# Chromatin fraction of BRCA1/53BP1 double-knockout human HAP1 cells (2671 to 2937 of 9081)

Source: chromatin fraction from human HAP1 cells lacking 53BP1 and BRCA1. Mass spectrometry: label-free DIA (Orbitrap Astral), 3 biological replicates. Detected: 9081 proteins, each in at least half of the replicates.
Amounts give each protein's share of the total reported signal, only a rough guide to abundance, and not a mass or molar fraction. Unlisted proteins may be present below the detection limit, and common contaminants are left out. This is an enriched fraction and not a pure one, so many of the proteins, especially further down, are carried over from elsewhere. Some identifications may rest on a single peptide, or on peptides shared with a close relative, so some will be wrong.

Protein AATF (AATF): 32 ppm; RNA-binding protein 7 (RBM7): 32 ppm; Myotubularin-related protein 9 (MTMR9): 32 ppm; Actin remodeling regulator NHS (NHS): 32 ppm; Prostaglandin E synthase 2 (PTGES2): 32 ppm; Serine/threonine-protein phosphatase 2A catalytic subunit alpha isoform (PPP2CA): 32 ppm; Ras-related protein Rab-24 (RAB24): 32 ppm; Endophilin-A2 (SH3GL1): 32 ppm.
Phenylalanine--tRNA ligase, mitochondrial (FARS2): 32 ppm; La-related protein 4B (LARP4B): 32 ppm; Neogenin (NEO1): 32 ppm; Insulin receptor (INSR): 32 ppm; Ras-related protein Rab-6B (RAB6B): 32 ppm; MORC family CW-type zinc finger protein 3 (MORC3): 32 ppm; Alpha-mannosidase 2 (MAN2A1): 32 ppm; Protein PAT1 homolog 1 (PATL1): 32 ppm.
Phosphatidylinositol transfer protein alpha isoform (PITPNA): 32 ppm; Myeloid leukemia factor 2 (MLF2): 32 ppm; RNA-binding protein 41 (RBM41): 32 ppm; Protein PRRC2A (PRRC2A): 32 ppm; Endoplasmic reticulum metallopeptidase 1 (ERMP1): 32 ppm; Propionyl-CoA carboxylase beta chain, mitochondrial (PCCB): 32 ppm; NIF3-like protein 1 (NIF3L1): 32 ppm; Zinc finger and BTB domain-containing protein 40 (ZBTB40): 32 ppm.
Negative elongation factor C/D (NELFCD): 32 ppm; Rap1 GTPase-activating protein 2 (RAP1GAP2): 32 ppm; RNA-binding protein 6 (RBM6): 32 ppm; Sphingosine-1-phosphate lyase 1 (SGPL1): 32 ppm; MICOS complex subunit MIC13 (MICOS13): 32 ppm; Large ribosomal subunit protein eL42 (RPL36A/RPL36AL): 32 ppm; Sodium-dependent phosphate transporter 1 (SLC20A1): 32 ppm; Tumor susceptibility gene 101 protein (TSG101): 32 ppm.
Rab3 GTPase-activating protein catalytic subunit (RAB3GAP1): 32 ppm; Diacylglycerol lipase-beta (DAGLB): 32 ppm; Bromodomain adjacent to zinc finger domain protein 1A (BAZ1A): 32 ppm; Tyrosine-protein phosphatase non-receptor type 11 (PTPN11): 32 ppm; Heme oxygenase 1 (HMOX1): 32 ppm; Protein O-mannose kinase (POMK): 32 ppm; Mitotic spindle assembly checkpoint protein MAD2B (MAD2L2): 32 ppm; V-type proton ATPase subunit H (ATP6V1H): 32 ppm.
Leucyl-cystinyl aminopeptidase (LNPEP): 32 ppm; Dual specificity mitogen-activated protein kinase kinase 2 (MAP2K2/MAP2K1): 32 ppm; Mitochondrial import inner membrane translocase subunit TIM14 (DNAJC19): 32 ppm; Tetratricopeptide repeat protein 19, mitochondrial (TTC19): 31 ppm; Pirin (PIR): 31 ppm; Phosphatidylinositol 4-kinase type 2-alpha (PI4K2A): 31 ppm; Xaa-Pro aminopeptidase 3 (XPNPEP3): 31 ppm; Keratin, type I cytoskeletal 18 (KRT18/KRT19): 31 ppm.
Large ribosomal subunit protein bL34m (MRPL34): 31 ppm; Phosphoserine phosphatase (PSPH): 31 ppm; CTP synthase 2 (CTPS2): 31 ppm; Protein FAM162A (FAM162A): 31 ppm; Gamma-glutamylcyclotransferase (GGCT): 31 ppm; Rho guanine nucleotide exchange factor 1 (ARHGEF1): 31 ppm; S-adenosylhomocysteine hydrolase-like protein 1 (AHCYL1/AHCYL2): 31 ppm; NFATC2-interacting protein (NFATC2IP): 31 ppm.
Cyclin-K (CCNK): 31 ppm; DNA replication complex GINS protein PSF3 (GINS3): 31 ppm; Protein kinase C and casein kinase substrate in neurons protein 3 (PACSIN3): 31 ppm; Neurabin-2 (PPP1R9B): 31 ppm; Rho guanine nucleotide exchange factor 18 (ARHGEF18): 31 ppm; BLOC-1-related complex subunit 5 (BORCS5): 31 ppm; BCL-6 corepressor (BCOR): 31 ppm; Cyclin-dependent kinase 7 (CDK7): 31 ppm.
Oxaloacetate tautomerase FAHD1, mitochondrial (FAHD1): 31 ppm; Xaa-Pro aminopeptidase 1 (XPNPEP1): 31 ppm; Serine protease FAM111B (FAM111B): 31 ppm; Myelin protein zero-like protein 1 (MPZL1): 31 ppm; Protein YIPF6 (YIPF6): 31 ppm; Negative elongation factor B (NELFB): 31 ppm; Ragulator complex protein LAMTOR2 (LAMTOR2): 31 ppm; THO complex subunit 5 (THOC5): 31 ppm.
Wolframin (WFS1): 31 ppm; Signal transducer and activator of transcription 3 (STAT3): 31 ppm; Transcription factor JunD (JUND): 31 ppm; Trafficking protein particle complex subunit 3 (TRAPPC3): 31 ppm; Sodium/hydrogen exchanger 6 (SLC9A6): 31 ppm; Heterochromatin protein 1-binding protein 3 (HP1BP3): 31 ppm; D-aminoacyl-tRNA deacylase 1 (DTD1): 31 ppm; PDZ domain-containing protein GIPC1 (GIPC1): 31 ppm.
Pre-B-cell leukemia transcription factor-interacting protein 1 (PBXIP1): 31 ppm; Melanoma-associated antigen D2 (MAGED2): 31 ppm; ERO1-like protein alpha (ERO1A): 31 ppm; Fidgetin-like protein 1 (FIGNL1/VPS4A/VPS4B): 31 ppm; Receptor-type tyrosine-protein phosphatase kappa (PTPRK): 31 ppm; CD81 antigen (CD81): 31 ppm; Rac GTPase-activating protein 1 (RACGAP1): 31 ppm; Thyroid transcription factor 1-associated protein 26 (CCDC59): 31 ppm.
D-glucuronyl C5-epimerase (GLCE): 31 ppm; Alpha- and gamma-adaptin-binding protein p34 (AAGAB): 31 ppm; Core-binding factor subunit beta (CBFB): 31 ppm; Sorting and assembly machinery component 50 homolog (SAMM50): 31 ppm; Mitochondrial inner membrane protein OXA1L (OXA1L): 31 ppm; rRNA methyltransferase 1, mitochondrial (MRM1): 31 ppm; DNA polymerase epsilon subunit 3 (POLE3): 31 ppm; Thimet oligopeptidase (THOP1): 31 ppm.
26S proteasome non-ATPase regulatory subunit 10 (PSMD10): 31 ppm; V-type proton ATPase subunit C 1 (ATP6V1C1): 30 ppm; Biorientation of chromosomes in cell division protein 1-like 1 (BOD1L1): 30 ppm; Transducin-like enhancer protein 3 (TLE3): 30 ppm; ORM1-like protein 3 (ORMDL3/ORMDL1): 30 ppm; Vacuolar protein sorting-associated protein 4B (VPS4B): 30 ppm; WW domain-binding protein 2 (WBP2): 30 ppm; Xaa-Arg dipeptidase (PM20D2): 30 ppm.
Serine incorporator 5 (SERINC5): 30 ppm; Actin-related protein 2/3 complex subunit 3 (ARPC3): 30 ppm; Dystrophin (DMD): 30 ppm; Large ribosomal subunit protein mL50 (MRPL50): 30 ppm; Peroxisomal acyl-coenzyme A oxidase 1 (ACOX1): 30 ppm; RNA-binding protein Nova-1 (NOVA1): 30 ppm; Glucoside xylosyltransferase 1 (GXYLT1): 30 ppm; Pre-rRNA-processing protein TSR1 homolog (TSR1): 30 ppm.
Long-chain-fatty-acid--CoA ligase 1 (ACSL1): 30 ppm; Protein YIPF4 (YIPF4): 30 ppm; 3-oxoacyl-[acyl-carrier-protein] reductase (CBR4): 30 ppm; Rab11 family-interacting protein 5 (RAB11FIP5): 30 ppm; Ubiquinol-cytochrome c reductase complex assembly factor 5 (UQCC5): 30 ppm; Cationic amino acid transporter 2 (SLC7A2/SLC7A1): 30 ppm; Zinc finger protein 384 (ZNF384): 30 ppm; Programmed cell death protein 10 (PDCD10): 30 ppm.
Zinc finger MYND domain-containing protein 11 (ZMYND11): 30 ppm; Mitochondrial transcription rescue factor 1 (MTRES1): 30 ppm; Solute carrier family 12 member 2 (SLC12A2): 30 ppm; Syntaxin-4 (STX4): 30 ppm; Heterogeneous nuclear ribonucleoprotein L-like (HNRNPLL): 30 ppm; Mediator of RNA polymerase II transcription subunit 26 (MED26): 30 ppm; Protein PALS1 (PALS1): 30 ppm; Zinc finger CCHC-type and RNA-binding motif-containing protein 1 (ZCRB1): 30 ppm.
Beta-1,4-glucuronyltransferase 1 (B4GAT1): 30 ppm; Rab-like protein 3 (RABL3): 30 ppm; AT-rich interactive domain-containing protein 4A (ARID4A): 30 ppm; Nucleoside diphosphate kinase 3 (NME3): 30 ppm; Erbin (ERBIN): 30 ppm; Interferon regulatory factor 2-binding protein 2 (IRF2BP2): 30 ppm; Receptor-type tyrosine-protein phosphatase eta (PTPRJ): 30 ppm; Elongator complex protein 3 (ELP3): 30 ppm.
Programmed cell death protein 4 (PDCD4): 29 ppm; Sodium- and chloride-dependent creatine transporter 1 (SLC6A8): 29 ppm; Probable phospholipid-transporting ATPase IIA (ATP9A): 29 ppm; Ubiquinone biosynthesis protein COQ9, mitochondrial (COQ9): 29 ppm; Surfeit locus protein 1 (SURF1): 29 ppm; NPC intracellular cholesterol transporter 1 (NPC1): 29 ppm; Beta-galactosidase (GLB1): 29 ppm; Nuclear receptor corepressor 2 (NCOR2): 29 ppm.
SAGA-associated factor 29 (SGF29): 29 ppm; Maspardin (SPG21): 29 ppm; Mitotic checkpoint serine/threonine-protein kinase BUB1 beta (BUB1B): 29 ppm; E3 ubiquitin-protein ligase TRIM39 (TRIM39): 29 ppm; N-alpha-acetyltransferase 25, NatB auxiliary subunit (NAA25): 29 ppm; Paralemmin-1 (PALM): 29 ppm; Eukaryotic translation initiation factor 4 gamma 3 (EIF4G3): 29 ppm; Protein O-GlcNAcase (OGA): 29 ppm.
NADH dehydrogenase [ubiquinone] 1 beta subcomplex subunit 3 (NDUFB3): 29 ppm; Alpha-taxilin (TXLNA): 29 ppm; Antigen peptide transporter 1 (TAP1): 29 ppm; Myosin light chain kinase, smooth muscle (MYLK): 29 ppm; Chromobox protein homolog 8 (CBX8): 29 ppm; Coatomer subunit gamma-2 (COPG2): 29 ppm; Pumilio homolog 2 (PUM2): 29 ppm; Monocarboxylate transporter 10 (SLC16A10): 29 ppm.
NADP-dependent malic enzyme (ME1): 29 ppm; Protein HEXIM1 (HEXIM1): 29 ppm; Calmegin (CLGN): 29 ppm; Histone H2A type 1-C (H2AC6): 29 ppm; Sorting nexin-6 (SNX6): 29 ppm; YEATS domain-containing protein 4 (YEATS4): 29 ppm; Survival motor neuron protein (SMN1): 29 ppm; Large ribosomal subunit protein eL39 (RPL39/RPL39P5): 29 ppm.
sn-1-specific diacylglycerol lipase ABHD11 (ABHD11): 29 ppm; Glutaryl-CoA dehydrogenase, mitochondrial (GCDH): 29 ppm; Pre-mRNA-splicing factor SLU7 (SLU7): 29 ppm; Protein disulfide-isomerase A5 (PDIA5): 29 ppm; Protein sel-1 homolog 1 (SEL1L): 29 ppm; Mesencephalic astrocyte-derived neurotrophic factor (MANF): 29 ppm; Novel acetylcholine receptor chaperone (TMEM35A): 29 ppm; Deoxynucleoside triphosphate triphosphohydrolase SAMHD1 (SAMHD1): 29 ppm.
tRNA-splicing endonuclease subunit Sen2 (TSEN2): 29 ppm; Centrosomal protein of 131 kDa (CEP131): 29 ppm; RNA-binding protein 4B (RBM4B): 29 ppm; UMP-CMP kinase (CMPK1): 29 ppm; AF4/FMR2 family member 4 (AFF4): 29 ppm; Cadherin-10 (CDH10): 29 ppm; Kinesin-like protein KIF11 (KIF11): 29 ppm; Thymidine kinase, cytosolic (TK1): 29 ppm.
Endoplasmic reticulum lectin 1 (ERLEC1): 29 ppm; Carbonyl reductase [NADPH] 1 (CBR1): 29 ppm; Cleavage and polyadenylation specificity factor subunit 4 (CPSF4): 29 ppm; Selenide, water dikinase 1 (SEPHS1): 29 ppm; DNA-directed RNA polymerase I subunit RPA2 (POLR1B): 29 ppm; Dephospho-CoA kinase domain-containing protein (DCAKD): 28 ppm; Poliovirus receptor (PVR): 28 ppm; Ubiquitin-conjugating enzyme E2 A (UBE2A): 28 ppm.
Rab-like protein 6 (RABL6): 28 ppm; RalBP1-associated Eps domain-containing protein 1 (REPS1): 28 ppm; Kin of IRRE-like protein 1 (KIRREL1): 28 ppm; Transcription initiation factor IIB (GTF2B): 28 ppm; Ras-related protein Rab-22A (RAB22A/RAB31): 28 ppm; Syntaxin-10 (STX10): 28 ppm; Golgi pH regulator A (GPR89A/GPR89B): 28 ppm; Serine/threonine-protein kinase 24 (STK24/STK26): 28 ppm.
Short-chain specific acyl-CoA dehydrogenase, mitochondrial (ACADS): 28 ppm; Alanine aminotransferase 2 (GPT2): 28 ppm; BET1 homolog (BET1): 28 ppm; NADH-ubiquinone oxidoreductase chain 2 (MT-ND2): 28 ppm; Phospholipid hydroperoxide glutathione peroxidase GPX4 (GPX4): 28 ppm; Integrator complex subunit 10 (INTS10): 28 ppm; CDKN2A-interacting protein (CDKN2AIP): 28 ppm; MHC class I polypeptide-related sequence A (MICA): 28 ppm.
Tubulin gamma-1 chain (TUBG1/TUBG2): 28 ppm; Protein arginine methyltransferase NDUFAF7, mitochondrial (NDUFAF7): 28 ppm; E3 ubiquitin-protein ligase MYCBP2 (MYCBP2): 28 ppm; Plexin-B2 (PLXNB2): 28 ppm; Vacuolar protein sorting-associated protein 37C (VPS37C): 28 ppm; Ubiquitin carboxyl-terminal hydrolase isozyme L3 (UCHL3): 28 ppm; Protection of telomeres protein 1 (POT1): 28 ppm; Golgi SNAP receptor complex member 1 (GOSR1): 28 ppm.
Large ribosomal subunit protein mL51 (MRPL51): 28 ppm; Endoribonuclease Dicer (DICER1): 28 ppm; Dynamin-1-like protein (DNM1L): 28 ppm; Epsin-3 (EPN3): 28 ppm, seen in 2 of 3; Fructosamine-3-kinase (FN3K): 28 ppm; Adenomatous polyposis coli protein (APC): 28 ppm; SUN domain-containing protein 1 (SUN1): 28 ppm; Nucleosome-remodeling factor subunit BPTF (BPTF): 28 ppm.
VIP36-like protein (LMAN2L): 28 ppm; Corrinoid adenosyltransferase MMAB (MMAB): 28 ppm; Glutamine--fructose-6-phosphate aminotransferase [isomerizing] 1 (GFPT1): 28 ppm; RNA polymerase-associated protein LEO1 (LEO1): 28 ppm; Threonine synthase-like 1 (THNSL1): 28 ppm; Mitofusin-1 (MFN1): 28 ppm; Protein FAM32A (FAM32A): 28 ppm; Integrator complex subunit 6 (INTS6): 28 ppm.
Glutathione peroxidase 1 (GPX1): 28 ppm; Zinc finger CCCH domain-containing protein 13 (ZC3H13): 27 ppm; Nitric oxide-associated protein 1 (NOA1): 27 ppm; PHD finger protein 3 (PHF3): 27 ppm; Nuclear factor 1 C-type (NFIC/NFIX/NFIB/…): 27 ppm; Epidermal growth factor receptor substrate 15 (EPS15): 27 ppm; Kynurenine--oxoglutarate transaminase 3 (KYAT3): 27 ppm; NADH dehydrogenase [ubiquinone] 1 beta subcomplex subunit 9 (NDUFB9): 27 ppm.
Histone deacetylase complex subunit SAP130 (SAP130): 27 ppm; Protein arginine N-methyltransferase 3 (PRMT3): 27 ppm; ATP-dependent 6-phosphofructokinase, liver type (PFKL): 27 ppm; NudC domain-containing protein 1 (NUDCD1): 27 ppm; Choline/ethanolamine transporter FLVCR1 (FLVCR1): 27 ppm; Rho-associated protein kinase 1 (ROCK1): 27 ppm; Ras GTPase-activating protein 3 (RASA3): 27 ppm; Tapasin (TAPBP): 27 ppm.
Kinesin heavy chain isoform 5C (KIF5C): 27 ppm; Protein phosphatase 3 catalytic subunit alpha (PPP3CA/PPP3CB): 27 ppm; Serine/threonine-protein phosphatase 4 regulatory subunit 3A (PPP4R3A): 27 ppm; Host cell factor 2 (HCFC2): 27 ppm; GA-binding protein alpha chain (GABPA): 27 ppm; DNA-directed RNA polymerase I subunit RPA43 (POLR1F): 27 ppm; RCC1-like G exchanging factor-like protein (RCC1L): 27 ppm; 5'-AMP-activated protein kinase subunit gamma-1 (PRKAG1/PRKAG2): 27 ppm.
GRB10-interacting GYF protein 2 (GIGYF2): 27 ppm; Rap1 GTPase-GDP dissociation stimulator 1 (RAP1GDS1): 27 ppm; 2-iminobutanoate/2-iminopropanoate deaminase (RIDA): 27 ppm; Carboxymethylenebutenolidase homolog (CMBL): 27 ppm; Carbohydrate sulfotransferase 14 (CHST14): 27 ppm; Zinc finger protein 687 (ZNF687): 27 ppm; Very long chain fatty acid elongase 7 (ELOVL7): 27 ppm; von Willebrand factor A domain-containing protein 8 (VWA8): 27 ppm.
DNA ligase 3 (LIG3): 27 ppm; Unconventional myosin-XVIIIa (MYO18A): 27 ppm; Chitinase domain-containing protein 1 (CHID1): 27 ppm.